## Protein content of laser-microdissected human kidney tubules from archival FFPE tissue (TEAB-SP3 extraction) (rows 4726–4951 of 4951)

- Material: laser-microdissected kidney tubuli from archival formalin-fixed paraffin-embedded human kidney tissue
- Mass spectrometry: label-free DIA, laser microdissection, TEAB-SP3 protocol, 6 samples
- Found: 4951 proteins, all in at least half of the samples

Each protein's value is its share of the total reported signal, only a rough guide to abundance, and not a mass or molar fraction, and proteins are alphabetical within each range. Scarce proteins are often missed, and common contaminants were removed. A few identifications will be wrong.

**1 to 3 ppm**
- ACMSD, 2-amino-3-carboxymuconate-6-semialdehyde decarboxylase [Q8TDX5]
- ACP5, Tartrate-resistant acid phosphatase type 5 [P13686]
- ADA, Adenosine deaminase [P00813]
- ADAM17, Disintegrin and metalloproteinase domain-containing protein 17 [P78536]
- ADPGK, ADP-dependent glucokinase [Q9BRR6]
- ADPRH, ADP-ribosylhydrolase ARH1 [P54922]
- AFM, Afamin [P43652]
- ALDH1A3, Retinaldehyde dehydrogenase 3 [P47895]
- ALS2, Alsin [Q96Q42]
- AMY2A, Pancreatic alpha-amylase [P04746]
- ANGPTL3, Angiopoietin-related protein 3 [Q9Y5C1]
- ANKRD17, Ankyrin repeat domain-containing protein 17 [O75179]
- ARHGAP21, Rho GTPase-activating protein 21 [Q5T5U3]
- ARHGEF15, Rho guanine nucleotide exchange factor 15 [O94989]
- ASAP3, Arf-GAP with SH3 domain, ANK repeat and PH domain-containing protein 3 [Q8TDY4]
- ATP2A1, Sarcoplasmic/endoplasmic reticulum calcium ATPase 1 [O14983]
- ATXN10, Ataxin-10 [Q9UBB4]
- BANF1, Barrier-to-autointegration factor [O75531]
- BICDL1, BICD family-like cargo adapter 1 [Q6ZP65]
- BNIP3, BCL2/adenovirus E1B 19 kDa protein-interacting protein 3 [Q12983]
- BORCS6, BLOC-1-related complex subunit 6 [Q96GS4]
- BRD1, Bromodomain-containing protein 1 [O95696]
- BSDC1, BSD domain-containing protein 1 [Q9NW68]
- CAMK1D, Calcium/calmodulin-dependent protein kinase type 1D [Q8IU85]
- CAMLG, Guided entry of tail-anchored proteins factor CAMLG [P49069]
- CDC42EP2, Cdc42 effector protein 2 [O14613]
- CDK1, Cyclin-dependent kinase 1 [P06493]
- CHMP5, Charged multivesicular body protein 5 [Q9NZZ3]
- CHRAC1, Chromatin accessibility complex protein 1 [Q9NRG0]
- CKM, Creatine kinase M-type [P06732]
- CLN5, Bis(monoacylglycero)phosphate synthase CLN5 [O75503]
- COCH, Cochlin [O43405]
- COL16A1, Collagen alpha-1(XVI) chain [Q07092]
- COPS7B, COP9 signalosome complex subunit 7b [Q9H9Q2]
- CPNE6, Copine-6 [O95741]
- CRHBP, Corticotropin-releasing factor-binding protein [P24387]
- CRYBG3, Very large A-kinase anchor protein [Q68DQ2]
- CTNNBL1, Beta-catenin-like protein 1 [Q8WYA6]
- CYB5R2, NADH-cytochrome b5 reductase 2 [Q6BCY4]
- CYBA, Cytochrome b-245 light chain [P13498]
- CYP20A1, Cytochrome P450 20A1 [Q6UW02]
- CYP4F3, Cytochrome P450 4F3 [Q08477]
- DHX38, Pre-mRNA-splicing factor ATP-dependent RNA helicase PRP16 [Q92620]
- DNTTIP1, Deoxynucleotidyltransferase terminal-interacting protein 1 [Q9H147]
- DUSP12, Dual specificity protein phosphatase 12 [Q9UNI6]
- EHBP1L1, EH domain-binding protein 1-like protein 1 [Q8N3D4]
- EIF4E2, Eukaryotic translation initiation factor 4E type 2 [O60573]
- EMC3, ER membrane protein complex subunit 3 [Q9P0I2]
- EMC7, Endoplasmic reticulum membrane protein complex subunit 7 [Q9NPA0]
- ENGASE, Cytosolic endo-beta-N-acetylglucosaminidase [Q8NFI3]
- ENSEMBL:ENSBTAP00000024146, taurus) similar to alpha-2-macroglobulin isoform 1
- EXOC5, Exocyst complex component 5 [O00471]
- EXOSC10, Exosome complex component 10 [Q01780]
- EXOSC4, Exosome complex component RRP41 [Q9NPD3]
- F11, Coagulation factor XI [P03951]
- FASTKD1, FAST kinase domain-containing protein 1, mitochondrial [Q53R41]
- FBLN7, Fibulin-7 [Q53RD9]
- FBXO3, F-box only protein 3 [Q9UK99]
- FCGRT, IgG receptor FcRn large subunit p51 [P55899]
- FEN1, Flap endonuclease 1 [P39748]
- FMOD, Fibromodulin [Q06828]
- FOCAD, Focadhesin [Q5VW36]
- FRYL, Protein furry homolog-like [O94915]
- GDAP1L1, Ganglioside-induced differentiation-associated protein 1-like 1 [Q96MZ0]
- GLE1, mRNA export factor GLE1 [Q53GS7]
- GOLPH3, Golgi phosphoprotein 3 [Q9H4A6]
- GOLT1B, Vesicle transport protein GOT1B [Q9Y3E0]
- GPALPP1, GPALPP motifs-containing protein 1 [Q8IXQ4]
- GPRIN3, G protein-regulated inducer of neurite outgrowth 3 [Q6ZVF9]
- HERC1, Probable E3 ubiquitin-protein ligase HERC1 [Q15751]
- HNRNPCL3/HNRNPCL1/HNRNPCL4, Heterogeneous nuclear ribonucleoprotein C-like 3 [B7ZW38]
- HSDL1, Inactive hydroxysteroid dehydrogenase-like protein 1 [Q3SXM5]
- HTATSF1, 17S U2 SnRNP complex component HTATSF1 [O43719]
- IFI44, Interferon-induced protein 44 [Q8TCB0]
- IGF2BP1, Insulin-like growth factor 2 mRNA-binding protein 1 [Q9NZI8]
- IGF2BP3, Insulin-like growth factor 2 mRNA-binding protein 3 [O00425]
- INPP5K, Inositol polyphosphate 5-phosphatase K [Q9BT40]
- IRAK1, Interleukin-1 receptor-associated kinase 1 [P51617]
- ITGA2B, Integrin alpha-IIb [P08514]
- IWS1, Protein IWS1 homolog [Q96ST2]
- JMY, Junction-mediating and -regulatory protein [Q8N9B5]
- KDM1A, Lysine-specific histone demethylase 1A [O60341]
- KIRREL1, Kin of IRRE-like protein 1 [Q96J84]
- KLHL42, Kelch-like protein 42 [Q9P2K6]
- LAMTOR2, Ragulator complex protein LAMTOR2 [Q9Y2Q5]
- LARP4, La-related protein 4 [Q71RC2]
- LGALS9, Galectin-9 [O00182]
- LMOD2, Leiomodin-2 [Q6P5Q4]
- LRRC1, Leucine-rich repeat-containing protein 1 [Q9BTT6]
- MAGI1, Membrane-associated guanylate kinase, WW and PDZ domain-containing protein 1 [Q96QZ7]
- MATN4, Matrilin-4 [O95460]
- MED10, Mediator of RNA polymerase II transcription subunit 10 [Q9BTT4]
- MESD, LRP chaperone MESD [Q14696]
- MGAT2, Alpha-1,6-mannosyl-glycoprotein 2-beta-N-acetylglucosaminyltransferase [Q10469]
- MMP12, Macrophage metalloelastase [P39900]
- MT-ND1, NADH-ubiquinone oxidoreductase chain 1 [P03886]
- MTCL3, Microtubule cross-linking factor 3 [Q5TF21]
- MVB12A, Multivesicular body subunit 12A [Q96EY5]
- MYO1F, Unconventional myosin-If [O00160]
- NAPEPLD, N-acyl-phosphatidylethanolamine-hydrolyzing phospholipase D [Q6IQ20]
- NCOA2, Nuclear receptor coactivator 2 [Q15596]
- NDE1, Nuclear distribution protein nudE homolog 1 [Q9NXR1]
- NDUFA11, NADH dehydrogenase [ubiquinone] 1 alpha subcomplex subunit 11 [Q86Y39]
- NKIRAS2, NF-kappa-B inhibitor-interacting Ras-like protein 2 [Q9NYR9]
- NOL6, Nucleolar protein 6 [Q9H6R4]
- NOS1AP, Carboxyl-terminal PDZ ligand of neuronal nitric oxide synthase protein [O75052]
- NOVA1, RNA-binding protein Nova-1 [P51513]
- NT5E, 5'-nucleotidase [P21589]
- PAIP1, Polyadenylate-binding protein-interacting protein 1 [Q9H074]
- PAPOLA, Poly(A) polymerase alpha [P51003]
- PARP14, Protein mono-ADP-ribosyltransferase PARP14 [Q460N5]
- PDE1A, Dual specificity calcium/calmodulin-dependent 3',5'-cyclic nucleotide phosphodiesterase 1A [P54750]
- PDZD8, PDZ domain-containing protein 8 [Q8NEN9]
- PGAM2, Phosphoglycerate mutase 2 [P15259]
- PHAX, Phosphorylated adapter RNA export protein [Q9H814]
- PHC2, Polyhomeotic-like protein 2 [Q8IXK0]
- PHF10, PHD finger protein 10 [Q8WUB8]
- PICK1, PRKCA-binding protein [Q9NRD5]
- PKIA, cAMP-dependent protein kinase inhibitor alpha [P61925]
- PLCL2, Inactive phospholipase C-like protein 2 [Q9UPR0]
- POLR2G, DNA-directed RNA polymerase II subunit RPB7 [P62487]
- PRKAB1, 5'-AMP-activated protein kinase subunit beta-1 [Q9Y478]
- PTDSS1, Phosphatidylserine synthase 1 [P48651]
- RB1CC1, RB1-inducible coiled-coil protein 1 [Q8TDY2]
- RBBP6, E3 ubiquitin-protein ligase RBBP6 [Q7Z6E9]
- RBFOX2/RBFOX1, RNA binding protein fox-1 homolog 2 [O43251]
- RBM8A, RNA-binding protein 8A [Q9Y5S9]
- RCN1, Reticulocalbin-1 [Q15293]
- RCN2, Reticulocalbin-2 [Q14257]
- REPIN1, DNA-binding protein REPIN1 [Q9BWE0]
- RPL7L1, Ribosomal protein uL30-like [Q6DKI1]
- RPP30, Ribonuclease P protein subunit p30 [P78346]
- RRAD, GTP-binding protein RAD [P55042]
- RXRB, Retinoic acid receptor RXR-beta [P28702]
- S100A16, Protein S100-A16 [Q96FQ6]
- SATB2, DNA-binding protein SATB2 [Q9UPW6]
- SCAF8, SR-related and CTD-associated factor 8 [Q9UPN6]
- SCFD2, Sec1 family domain-containing protein 2 [Q8WU76]
- SDHAF1, Succinate dehydrogenase assembly factor 1, mitochondrial [A6NFY7]
- SFSWAP, Splicing factor, suppressor of white-apricot homolog [Q12872]
- SGK3, Serine/threonine-protein kinase Sgk3 [Q96BR1]
- SLC13A2, Solute carrier family 13 member 2 [Q13183]
- SMARCD1, SWI/SNF-related matrix-associated actin-dependent regulator of chromatin subfamily D member 1 [Q96GM5]
- SMARCD3, SWI/SNF-related matrix-associated actin-dependent regulator of chromatin subfamily D member 3 [Q6STE5]
- SMOC1, SPARC-related modular calcium-binding protein 1 [Q9H4F8]
- SSNA1, Microtubule nucleation factor SSNA1 [O43805]
- STS, Steryl-sulfatase [P08842]
- TANC2, Protein TANC2 [Q9HCD6]
- TCEA3, Transcription elongation factor A protein 3 [O75764]
- TIPRL, TIP41-like protein [O75663]
- TMEM119, Transmembrane protein 119 [Q4V9L6]
- TNRC6B, Trinucleotide repeat-containing gene 6B protein [Q9UPQ9]
- TRAFD1, TRAF-type zinc finger domain-containing protein 1 [O14545]
- TRAPPC2L, Trafficking protein particle complex subunit 2-like protein [Q9UL33]
- TRIM33, E3 ubiquitin-protein ligase TRIM33 [Q9UPN9]
- TRNT1, CCA tRNA nucleotidyltransferase 1, mitochondrial [Q96Q11]
- TTC39B, Tetratricopeptide repeat protein 39B [Q5VTQ0]
- TTYH3, Protein tweety homolog 3 [Q9C0H2]
- TUBB3, Tubulin beta-3 chain [Q13509]
- TUT4, Terminal uridylyltransferase 4 [Q5TAX3]
- TXNDC11, Thioredoxin domain-containing protein 11 [Q6PKC3]
- UBXN2B, UBX domain-containing protein 2B [Q14CS0]
- UPF2, Regulator of nonsense transcripts 2 [Q9HAU5]
- VPS13D, Intermembrane lipid transfer protein VPS13D [Q5THJ4]
- WASF1, Actin-binding protein WASF1 [Q92558]
- WDR70, WD repeat-containing protein 70 [Q9NW82]
- YEATS2, YEATS domain-containing protein 2 [Q9ULM3]
- YKT6, Synaptobrevin homolog YKT6 [O15498]
- YOD1, Ubiquitin thioesterase OTU1 [Q5VVQ6]
- ZBTB4, Zinc finger and BTB domain-containing protein 4 [Q9P1Z0]
- ZC3HC1, Zinc finger C3HC-type protein 1 [Q86WB0]
- ZFYVE1, Zinc finger FYVE domain-containing protein 1 [Q9HBF4]
- ZNF787, Zinc finger protein 787 [Q6DD87]
- ZNF814, Zinc finger protein 814 [B7Z6K7]

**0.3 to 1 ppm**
- ALG11, GDP-Man:Man(3)GlcNAc(2)-PP-Dol alpha-1,2-mannosyltransferase [Q2TAA5]
- ARHGAP24, Rho GTPase-activating protein 24 [Q8N264]
- ATRX, Transcriptional regulator ATRX [P46100]
- BCCIP, BRCA2 and CDKN1A-interacting protein [Q9P287]
- BUD31, Protein BUD31 homolog [P41223]
- C12orf57, Protein C10 [Q99622]
- CCNY, Cyclin-Y [Q8ND76]
- CDKN1C, Cyclin-dependent kinase inhibitor 1C [P49918]
- CNOT6L, CCR4-NOT transcription complex subunit 6-like [Q96LI5]
- COL5A1, Collagen alpha-1(V) chain [P20908]
- CRMP1, Dihydropyrimidinase-related protein 1 [Q14194]
- DCLK1, Serine/threonine-protein kinase DCLK1 [O15075]
- DDX41, Probable ATP-dependent RNA helicase DDX41 [Q9UJV9]
- EIF2B2, Translation initiation factor eIF2B subunit beta [P49770]
- ENSEMBL:ENSBTAP00000037665, taurus) similar to Pregnancy zone protein, partial
- EP400, E1A-binding protein p400 [Q96L91]
- EXOC6, Exocyst complex component 6 [Q8TAG9]
- GON7, EKC/KEOPS complex subunit GON7 [Q9BXV9]
- HID1, Protein HID1 [Q8IV36]
- HMGN2, Non-histone chromosomal protein HMG-17 [P05204]
- HTRA1, Serine protease HTRA1 [Q92743]
- INPP1, Inositol polyphosphate 1-phosphatase [P49441]
- KIF5C, Kinesin heavy chain isoform 5C [O60282]
- LTV1, Protein LTV1 homolog [Q96GA3]
- MBOAT2, Membrane-bound glycerophospholipid O-acyltransferase 2 [Q6ZWT7]
- MTMR12, Myotubularin-related protein 12 [Q9C0I1]
- MYORG, Myogenesis-regulating glycosidase [Q6NSJ0]
- NFIA, Nuclear factor 1 A-type [Q12857]
- NFYA, Nuclear transcription factor Y subunit alpha [P23511]
- NGFR, Tumor necrosis factor receptor superfamily member 16 [P08138]
- NOL9, Polynucleotide 5'-hydroxyl-kinase NOL9 [Q5SY16]
- PARG, Poly(ADP-ribose) glycohydrolase [Q86W56]
- PI4KB, Phosphatidylinositol 4-kinase beta [Q9UBF8]
- PTRH2, Peptidyl-tRNA hydrolase 2, mitochondrial [Q9Y3E5]
- REEP3, Receptor expression-enhancing protein 3 [Q6NUK4]
- RIPK4, Receptor-interacting serine/threonine-protein kinase 4 [P57078]
- SRCIN1, SRC kinase signaling inhibitor 1 [Q9C0H9]
- SYNE3, Nesprin-3 [Q6ZMZ3]
- TMF1, TATA element modulatory factor [P82094]
- TXNDC9, Thioredoxin domain-containing protein 9 [O14530]
- UPP1, Uridine phosphorylase 1 [Q16831]
- UTP4, U3 small nucleolar RNA-associated protein 4 homolog [Q969X6]
- VAMP4, Vesicle-associated membrane protein 4 [O75379]
- VPS28, Vacuolar protein sorting-associated protein 28 homolog [Q9UK41]
- VPS37B, Vacuolar protein sorting-associated protein 37B [Q9H9H4]

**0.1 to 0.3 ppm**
- GOLM2, Protein GOLM2 [Q6P4E1]
- HYPK, Huntingtin-interacting protein K [Q9NX55]
- LSM5, U6 snRNA-associated Sm-like protein LSm5 [Q9Y4Y9]
- NAPB, Beta-soluble NSF attachment protein [Q9H115]
- PRPSAP1, Phosphoribosyl pyrophosphate synthase-associated protein 1 [Q14558]
- SNRPC, U1 small nuclear ribonucleoprotein C [P09234]
- SRR, Serine racemase [Q9GZT4]